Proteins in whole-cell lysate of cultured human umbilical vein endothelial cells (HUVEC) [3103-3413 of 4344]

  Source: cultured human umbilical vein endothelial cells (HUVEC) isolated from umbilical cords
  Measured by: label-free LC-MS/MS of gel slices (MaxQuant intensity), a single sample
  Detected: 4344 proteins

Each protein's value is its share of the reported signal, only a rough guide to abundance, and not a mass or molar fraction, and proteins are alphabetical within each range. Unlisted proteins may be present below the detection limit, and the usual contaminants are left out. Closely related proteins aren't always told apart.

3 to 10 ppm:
  Disintegrin and metalloproteinase domain-containing protein 10 (ADAM10)
  Alpha-adducin (ADD1)
  Gamma-adducin (ADD3)
  Adiponectin (ADIPOQ)
  ATPase family gene 2 protein homolog A (AFG2A)
  Agrin (AGRN)
  Axin interactor, dorsalization-associated protein (AIDA)
  A-kinase anchor protein 13 (AKAP13)
  A-kinase anchor protein 8 (AKAP8)
  Aldo-keto reductase family 1 member C3 (AKR1C3)
  UDP-N-acetylglucosamine transferase subunit ALG13 (ALG13)
  Alpha-1,3/1,6-mannosyltransferase ALG2 (ALG2)
  Ankyrin repeat and LEM domain-containing protein 2 (ANKLE2)
  E3 ubiquitin-protein ligase ARIH2 (ARIH2)
  ADP-ribosylation factor-like protein 2 (ARL2)
  Armadillo repeat-containing protein 1 (ARMC1)
  Armadillo repeat-containing protein 10 (ARMC10)
  Histone chaperone ASF1A (ASF1A/ASF1B)
  Tether containing UBX domain for GLUT4 (ASPSCR1)
  Sodium/potassium-transporting ATPase subunit beta-1 (ATP1B1)
  ATPase inhibitor, mitochondrial (ATP5IF1)
  ATP synthase peripheral stalk subunit F6, mitochondrial (ATP5PF)
  V-type proton ATPase subunit F (ATP6V1F)
  ATP synthase mitochondrial F1 complex assembly factor 2 (ATPAF2)
  Ataxin-7-like protein 3B (ATXN7L3B)
  Beta-1,4-galactosyltransferase 7 (B4GALT7)
  BAG family molecular chaperone regulator 2 (BAG2)
  Bcl-2 homologous antagonist/killer (BAK1)
  Myc box-dependent-interacting protein 1 (BIN1)
  Uncharacterized protein C11orf98 (C11orf98)
  Protein C10 (C12orf57)
  Complement C2 (C2)
  Calcium homeostasis modulator protein 5 (CALHM5)
  Cathelicidin antimicrobial peptide (CAMP)
  Coiled-coil and C2 domain-containing protein 1B (CC2D1B)
  Mitochondrial potassium channel (CCDC51)
  C-C motif chemokine 18 (CCL18)
  CD81 antigen (CD81)
  Cyclin-dependent kinase 7 (CDK7)
  Cyclin-dependent kinase 9 (CDK9)
  Threonylcarbamoyladenosine tRNA methylthiotransferase (CDKAL1)
  Phosphatidate cytidylyltransferase 2 (CDS2)
  Centrin-2 (CETN2/CETN1)
  Complement factor H-related protein 1 (CFHR1)
  MICOS complex subunit MIC25 (CHCHD6)
  Chitinase domain-containing protein 1 (CHID1)
  Charged multivesicular body protein 1b (CHMP1B)
  Charged multivesicular body protein 7 (CHMP7)
  Carbohydrate sulfotransferase 14 (CHST14)
  Chloride channel CLIC-like protein 1 (CLCC1)
  CCR4-NOT transcription complex subunit 3 (CNOT3)
  Conserved oligomeric Golgi complex subunit 8 (COG8)
  Collagen alpha-1(IV) chain (COL4A1)
  COMM domain-containing protein 6 (COMMD6)
  COMM domain-containing protein 9 (COMMD9)
  Cytochrome c oxidase copper chaperone (COX17)
  Protein disulfide isomerase CRELD1 (CRELD1)
  Quinone oxidoreductase-like protein 1 (CRYZL1)
  Cleavage stimulation factor subunit 2 (CSTF2)
  CTP synthase 2 (CTPS2)
  RNA polymerase-associated protein CTR9 homolog (CTR9)
  Growth-regulated alpha protein (CXCL1)
  Plasma membrane ascorbate-dependent reductase CYBRD1 (CYBRD1)
  Lipoamide acyltransferase component of branched-chain alpha-keto acid dehydrogenase complex, mitochondrial (DBT)
  DDB1- and CUL4-associated factor 13 (DCAF13)
  Deoxycytidine kinase (DCK)
  DCN1-like protein 3 (DCUN1D3)
  Protein DDI1 homolog 2 (DDI2)
  Probable ATP-dependent RNA helicase DDX52 (DDX52)
  DENN domain-containing protein 10 (DENND10/DENND10P1)
  Derlin-1 (DERL1)
  Dehydrogenase/reductase SDR family member 1 (DHRS1)
  Short-chain dehydrogenase/reductase 3 (DHRS3)
  Dehydrogenase/reductase SDR family member 4 (DHRS4/DHRS4L1)
  Pre-mRNA-splicing factor ATP-dependent RNA helicase DHX16 (DHX16)
  DnaJ homolog subfamily A member 3, mitochondrial (DNAJA3)
  DnaJ homolog subfamily B member 12 (DNAJB12)
  Deoxyhypusine hydroxylase (DOHH)
  Zinc finger protein ubi-d4 (DPF2)
  Dolichol-phosphate mannosyltransferase subunit 3 (DPM3)
  Dual specificity protein phosphatase 1 (DUSP1)
  Enhancer of mRNA-decapping protein 3 (EDC3)
  Egl nine homolog 1 (EGLN1)
  Probable RNA-binding protein EIF1AD (EIF1AD)
  Eukaryotic translation initiation factor 4E-binding protein 1 (EIF4EBP1)
  EARP and GARP complex-interacting protein 1 (EIPR1)
  Engulfment and cell motility protein 1 (ELMO1)
  ER membrane protein complex subunit 10 (EMC10)
  Band 4.1-like protein 2 (EPB41L2)
  GTPase Era, mitochondrial (ERAL1)
  General transcription and DNA repair factor IIH helicase subunit XPD (ERCC2)
  DNA excision repair protein ERCC-6 (ERCC6)
  Exosome complex component RRP46 (EXOSC5)
  Fatty acid desaturase 3 (FADS3)
  Protein FAM210A (FAM210A)
  Fatty acyl-CoA reductase 1 (FAR1)
  FAST kinase domain-containing protein 5, mitochondrial (FASTKD5)
  Fibulin-1 (FBLN1)
  Fibrillin-2 (FBN2)
  IgG receptor FcRn large subunit p51 (FCGRT)
  FH1/FH2 domain-containing protein 1 (FHOD1)
  Formin-binding protein 1 (FNBP1)
  Formin-binding protein 1-like (FNBP1L)
  Forkhead box protein P1 (FOXP1)
  FUN14 domain-containing protein 2 (FUNDC2)
  FYVE and coiled-coil domain-containing protein 1 (FYCO1)
  Large ribosomal subunit protein mL64 (GADD45GIP1)
  GTPase IMAP family member 4 (GIMAP4)
  ARF GTPase-activating protein GIT1 (GIT1)
  Glutaredoxin-related protein 5, mitochondrial (GLRX5)
  GMP reductase 1 (GMPR)
  Guanine nucleotide-binding protein G(q) subunit alpha (GNAQ)
  Golgi phosphoprotein 3-like (GOLPH3L)
  GRIP1-associated protein 1 (GRIPAP1)
  Glutathione S-transferase Mu 2 (GSTM2)
  General transcription factor 3C polypeptide 1 (GTF3C1)
  General transcription factor 3C polypeptide 5 (GTF3C5)
  GDH/6PGL endoplasmic bifunctional protein (H6PD)
  Non-histone chromosomal protein HMG-14 (HMGN1)
  Heparan sulfate 2-O-sulfotransferase 1 (HS2ST1)
  Heat shock 70 kDa protein 13 (HSPA13)
  Heat shock protein beta-6 (HSPB6)
  Insulin-like growth factor 2 (IGF2)
  Interleukin-1 alpha (IL1A)
  Phosphatidylinositol 3,4,5-trisphosphate 5-phosphatase 2 (INPPL1)
  Integrator complex subunit 3 (INTS3)
  Importin-11 (IPO11)
  Bifunctional arginine demethylase and lysyl-hydroxylase JMJD6 (JMJD6)
  KN motif and ankyrin repeat domain-containing protein 1 (KANK1)
  KH domain-containing, RNA-binding, signal transduction-associated protein 3 (KHDRBS3)
  Laminin subunit alpha-4 (LAMA4)
  Laminin subunit alpha-5 (LAMA5)
  La-related protein 7 (LARP7)
  Leucine--tRNA ligase, mitochondrial (LARS2)
  LIM domain-containing protein 2 (LIMD2)
  Protein LLP homolog (LLPH)
  Endoplasmic reticulum junction formation protein lunapark (LNPK)
  DISP complex protein LRCH3 (LRCH3)
  Leucine-rich repeat flightless-interacting protein 2 (LRRFIP2)
  Protein LSM14 homolog A (LSM14A)
  Latexin (LXN)
  Transcription factor MafF (MAFF)
  Melanoma-associated antigen D1 (MAGED1)
  Mannan-binding lectin serine protease 1 (MASP1)
  Methyl-CpG-binding domain protein 2 (MBD2)
  Muscleblind-like protein 2 (MBNL2)
  Methylcrotonoyl-CoA carboxylase subunit alpha, mitochondrial (MCCC1)
  Methylcrotonoyl-CoA carboxylase beta chain, mitochondrial (MCCC2)
  Multiple C2 and transmembrane domain-containing protein 1 (MCTP1)
  Methyl-CpG-binding protein 2 (MECP2)
  Mitochondrial fission factor (MFF)
  Glutathione S-transferase 3, mitochondrial (MGST3)
  Corrinoid adenosyltransferase MMAB (MMAB)
  Methylmalonyl-CoA mutase, mitochondrial (MMUT)
  MOB kinase activator 3A (MOB3A)
  Mortality factor 4-like protein 1 (MORF4L1)
  Myelin protein zero-like protein 1 (MPZL1)
  Methylthioribose-1-phosphate isomerase (MRI1)
  Protein MROH8 (MROH8)
  Large ribosomal subunit protein bL20m (MRPL20)
  Large ribosomal subunit protein bL32m (MRPL32)
  Large ribosomal subunit protein mL48 (MRPL48)
  Large ribosomal subunit protein mL49 (MRPL49)
  Large ribosomal subunit protein mL66 (MRPS18A)
  Myotubularin-related protein 10 (MTMR10)
  Serine/threonine-protein kinase mTOR (MTOR)
  Mevalonate kinase (MVK)
  Myelin expression factor 2 (MYEF2)
  Alpha-N-acetylgalactosaminidase (NAGA)
  Nicotinate phosphoribosyltransferase (NAPRT)
  Condensin complex subunit 2 (NCAPH)
  Protein NDRG4 (NDRG4)
  NADH dehydrogenase [ubiquinone] 1 beta subcomplex subunit 1 (NDUFB1)
  Negative elongation factor E (NELFE)
  60S ribosome subunit biogenesis protein NIP7 homolog (NIP7)
  RNA-binding protein NOB1 (NOB1)
  Nocturnin (NOCT)
  Nucleolar protein 11 (NOL11)
  U3 small nucleolar RNA-associated protein NOL7 (NOL7)
  Nucleolar protein 14 (NOP14)
  NPC intracellular cholesterol transporter 1 (NPC1)
  Neuronal cell adhesion molecule (NRCAM)
  5'-nucleotidase domain-containing protein 1 (NT5DC1)
  Netrin-4 (NTN4)
  Protein odr-4 homolog (ODR4)
  Prolyl 3-hydroxylase OGFOD1 (OGFOD1)
  tRNA N6-adenosine threonylcarbamoyltransferase (OSGEP)
  OTU domain-containing protein 4 (OTUD4)
  RNA polymerase II-associated factor 1 homolog (PAF1)
  Serine/threonine-protein kinase PAK 4 (PAK4)
  Protein PAXX (PAXX)
  Pre-B-cell leukemia transcription factor-interacting protein 1 (PBXIP1)
  PCI domain-containing protein 2 (PCID2)
  Retinal rod rhodopsin-sensitive cGMP 3',5'-cyclic phosphodiesterase subunit delta (PDE6D)
  Peroxisomal biogenesis factor 3 (PEX3)
  Geranylgeranyl transferase type-1 subunit beta (PGGT1B)
  Phosphorylated adapter RNA export protein (PHAX)
  Phosphatidylinositol 4-kinase type 2-alpha (PI4K2A)
  PIH1 domain-containing protein 1 (PIH1D1)
  Phosphoinositide 3-kinase regulatory subunit 4 (PIK3R4)
  Phosphatidylinositol 5-phosphate 4-kinase type-2 beta (PIP4K2B/PIP4K2A)
  Cytosolic phospholipase A2 (PLA2G4A)
  Phospholipid scramblase 1 (PLSCR1)
  Phospholipid scramblase 3 (PLSCR3)
  Protein O-glucosyltransferase 1 (POGLUT1)
  DNA polymerase delta catalytic subunit (POLD1)
  DNA-directed RNA polymerase I subunit RPA49 (POLR1E)
  Phosphopantothenate--cysteine ligase (PPCS)
  Serine/threonine-protein phosphatase 1 regulatory subunit 10 (PPP1R10)
  Neurabin-2 (PPP1R9B)
  Calcineurin subunit B type 1 (PPP3R1)
  Prolyl endopeptidase-like (PREPL)
  Protein arginine N-methyltransferase 3 (PRMT3)
  Phosphoserine phosphatase (PSPH)
  Focal adhesion kinase 1 (PTK2)
  Rab11 family-interacting protein 5 (RAB11FIP5)
  Ras-related protein Rab-22A (RAB22A)
  Ras-related protein Rab-27A (RAB27A)
  Rab-like protein 6 (RABL6)
  Ran-binding protein 9 (RANBP9)
  Retinoblastoma-associated protein (RB1)
  Splicing factor 45 (RBM17)
  RNA-binding protein 27 (RBM27)
  RNA-binding protein 28 (RBM28)
  RNA 3'-terminal phosphate cyclase-like protein (RCL1)
  Receptor expression-enhancing protein 3 (REEP3)
  Reticulophagy regulator 3 (RETREG3)
  Replication factor C subunit 3 (RFC3)
  RanBP2-like and GRIP domain-containing protein 3 (RGPD3/RGPD4/RGPD1/…)
  Rho-related GTP-binding protein RhoJ (RHOJ)
  RILP-like protein 1 (RILPL1)
  Ribosomal oxygenase 2 (RIOX2)
  Regulator of microtubule dynamics protein 3 (RMDN3)
  E3 ubiquitin-protein ligase RNF14 (RNF14)
  E3 ubiquitin-protein ligase RNF181 (RNF181)
  Ribosomal protein uL30-like (RPL7L1)
  Remodeling and spacing factor 1 (RSF1)
  Retrotransposon Gag-like protein 8C (RTL8C/RTL8A)
  RWD domain-containing protein 1 (RWDD1)
  Serine--tRNA ligase, mitochondrial (SARS2)
  Protein SCAF11 (SCAF11)
  Saccharopine dehydrogenase-like oxidoreductase (SCCPDH)
  Protein SCO2 homolog, mitochondrial (SCO2)
  Syndecan-4 (SDC4)
  SEC14-like protein 1 (SEC14L1)
  Nucleoporin SEH1 (SEH1L)
  Selenoprotein F (SELENOF)
  Selenoprotein H (SELENOH)
  Selenoprotein P (SELENOP)
  Semaphorin-3D (SEMA3D)
  Septin-6 (SEPTIN6)
  Plasma serine protease inhibitor (SERPINA5)
  Actin-histidine N-methyltransferase (SETD3)
  Splicing factor 3B subunit 5 (SF3B5)
  Paired amphipathic helix protein Sin3a (SIN3A)
  Tyrosine-protein phosphatase non-receptor type substrate 1 (SIRPA/SIRPB1)
  SLAIN motif-containing protein 2 (SLAIN2)
  Neutral amino acid transporter B(0) (SLC1A5)
  Mitochondrial carnitine/acylcarnitine carrier protein (SLC25A20)
  Adenosine 3'-phospho 5'-phosphosulfate transporter 1 (SLC35B2)
  Mothers against decapentaplegic homolog 5 (SMAD5)
  Kinetochore protein Spc24 (SPC24)
  Cohesin subunit SA-2 (STAG2)
  STARD3 N-terminal-like protein (STARD3NL)
  Serine/threonine-protein kinase 10 (STK10)
  Serine/threonine-protein kinase 38 (STK38)
  Syntaxin-18 (STX18)
  Nesprin-2 (SYNE2)
  Antigen peptide transporter 2 (TAP2)
  Tapasin (TAPBP)
  Tax1-binding protein 1 (TAX1BP1)
  Tubulin-specific chaperone cofactor E-like protein (TBCEL)
  TRPM8 channel-associated factor 2 (TCAF2)
  Ribosome quality control complex subunit TCF25 (TCF25)
  Dimethyladenosine transferase 2, mitochondrial (TFB2M)
  THO complex subunit 1 (THOC1)
  Mitochondrial import inner membrane translocase subunit Tim23 (TIMM23/TIMM23B)
  Complex I assembly factor TIMMDC1, mitochondrial (TIMMDC1)
  Tubulointerstitial nephritis antigen-like (TINAGL1)
  Thymidine kinase, cytosolic (TK1)
  Transmembrane protein 11, mitochondrial (TMEM11)
  Transmembrane protein 230 (TMEM230)
  Tumor necrosis factor receptor superfamily member 10B (TNFRSF10B)
  Tumor protein p63-regulated gene 1-like protein (TPRG1L)
  Trafficking protein particle complex subunit 1 (TRAPPC1)
  Trafficking protein particle complex subunit 6B (TRAPPC6B)
  E3 ubiquitin-protein ligase TRIM32 (TRIM32)
  tRNA (guanine(37)-N(1))-methyltransferase (TRMT5)
  Ubiquitin-associated protein 1 (UBAP1)
  Ubiquitin-conjugating enzyme E2 E2 (UBE2E2/UBE2E3/UBE2E1)
  Ubiquitin-conjugating enzyme E2 variant 2 (UBE2V2)
  Ubiquitin-protein ligase E3A (UBE3A)
  E3 ubiquitin-protein ligase UBR5 (UBR5)
  Uridine-cytidine kinase-like 1 (UCKL1)
  Ufm1-specific protease 2 (UFSP2)
  E3 ubiquitin-protein ligase UHRF1 (UHRF1/UHRF2)
  Nucleolar pre-ribosomal-associated protein 1 (URB1)
  U3 small nucleolar RNA-associated protein 18 homolog (UTP18)
  U3 small nucleolar RNA-associated protein 25 homolog (UTP25)
  Protein virilizer homolog (VIRMA)
  Wings apart-like protein homolog (WAPL)
  Putative WAS protein family homolog 3 (WASH3P/WASH2P/WASH6P/…)
  WASH complex subunit 3 (WASHC3)
  WD repeat-containing protein 74 (WDR74)
  Wolframin (WFS1)
  Protein wntless homolog (WLS)
  Bifunctional 3'-5' exonuclease/ATP-dependent helicase WRN (WRN)
  Pre-mRNA-splicing regulator WTAP (WTAP)
  Zinc finger CCCH domain-containing protein 7A (ZC3H7A)
  Zinc finger matrin-type protein 2 (ZMAT2)
  Zinc finger protein ZPR1 (ZPR1)